**Tc00.1047053506605.59 Adenosine 5-monophosphoramidase, putative in Trypanosoma cruzi**

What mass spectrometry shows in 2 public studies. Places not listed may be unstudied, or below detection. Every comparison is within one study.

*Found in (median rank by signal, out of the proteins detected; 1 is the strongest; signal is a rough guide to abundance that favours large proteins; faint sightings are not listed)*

• cultured cells; no. 430 of 1900 (1 study)
• cultured cells; no. 710 of 1900 (1 study)
• epimastigotes; no. 2100 of 7500 (1 study)